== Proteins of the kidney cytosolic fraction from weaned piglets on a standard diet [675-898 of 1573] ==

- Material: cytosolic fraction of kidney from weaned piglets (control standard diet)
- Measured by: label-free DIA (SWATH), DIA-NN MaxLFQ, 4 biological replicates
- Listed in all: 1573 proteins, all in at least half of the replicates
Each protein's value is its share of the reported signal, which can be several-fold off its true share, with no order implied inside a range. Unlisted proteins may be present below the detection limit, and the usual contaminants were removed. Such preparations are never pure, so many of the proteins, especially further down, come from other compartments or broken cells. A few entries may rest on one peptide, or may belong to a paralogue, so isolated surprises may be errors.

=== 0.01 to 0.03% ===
Gene name,Description
AARSD1,
ABCE1,
ACADVL,
ACOX1,
ACOX2,
ACP1,
ACSF2,
ADD3,
ADSL,
ADSS2,
AGT,
AGXT,
AKAP12,
ANKFY1,
ANP32E,
ANXA2,
AP1B1,
AP2B1,
APIP,
APOA2,
APOC3,
APOE,
ARFIP1,
ARL3,
ARL8B,
ARPC1A,
ARPC3,
AS3MT,
ATL1,
ATP6V1H,
C9H11orf54,
CACYBP,
CASK,
CCAR2,
CDH23,
CDHR2,
CFH,
COA7,
COASY,
COBLL1,
COL1A1,
COPB2,
COPG1,
COPS8,
CPNE1,
CPPED1,
CSTB,
CTTN,
CUBN,
CYB5A,
DCPS,
DDB1,
DDX1,
DDX39B,
DEK,
DHX15,
DLAT,
DLD,
DNAJC8,
DNPH1,
DOCK10,
DPEP1,
EEF1B2,
EIF4A1,
ELAVL1,
ENPEP,
FAHD1,
FAM111A,Protein FAM111A
FASN,
FBL,
FERMT2,
FETUB,
FGG,
FIS1,
FKBP2,
FKBP5,
FSCN1,
GALK2,
GANAB,
GCDH,
GCLC,
GFPT1,
GGACT,
GLA,
GLRX5,
GRPEL1,
GSTK1,
GTF2I,
HADHA,
HARS1,
HBEGF,
HEBP1,
HGD,
HINT1,
HNRNPA3,
HNRNPC,
HNRNPH3,
HS1BP3,
HSPA12A,
HSPB6,
HSPH1,
IDI1,
IFI30,
IPO5,
ISOC2,
ITGB1,
ITIH2,
ITPA,
JPT2,
KIF13B,
KIF5B,
KTN1,
L3HYPDH,
LANCL1,
LANCL2,
LOC100153094,glutathione transferase
LONP1,
LPP,
LSM2,
LSM3,
LSM8,
LZIC,
MACROD1,
MAP2K1,
MAPK1,
MARS1,
MCCC2,
MYH11,
MYPN,
NAXE,
NSFL1C,
NT5DC1,
NUDT12,
NUDT5,
OPLAH,
OSGEP,
OXCT1,
PAFAH1B1,
PAH,
PCCA,
PDCD5,
PEA15,
PECR,
PFDN4,
PFKL,
PHYHD1,
PITPNA,
PLPBP,
PMPCB,
PPP1CA,
PPP1R12A,
PPP2CB,
PPP2R1B,
PRMT1,
PRMT5,
PRPF19,
PSMA2,
PSMC4,
PSMC5,
PSMD12,
PSMD13,
PSMD2,
PTK2,
PUF60,
PYGL,
RAB15,
RAB1A,
RAB5C,
RAC1,
RBKS,
RNF40,
RNPEP,
RPL18,
RPS14,
RPS3A,
RPS4X,
RPS6,
RPS7,
RPS8,
RPS9,
RSU1,
RTRAF,
SDC1,
SEC13,
SEPTIN7,
SEPTIN9,
SERPINC1,
SERPINH1,
SF3B1,
SF3B2,
SFPQ,
SLC9A3R2,
SNX27,
SOD3,
SPDL1,
SRSF2,
STAM,
STAT1,
STX7,
TARS1,
TAX1BP1,
TBC1D13,
TBCA,
TFG,
TMEM19,
TMOD2,
TMOD3,
TP53I3,
TPK1,
TPT1,
TRAPPC3,
TTC38,
TTC6,
TTLL12,
TXNL1,
TXNRD1,
UBA5,
UBE2K,
USH1C,
VARS1,
XPO5,
XYLB,
YARS1,
YBX1,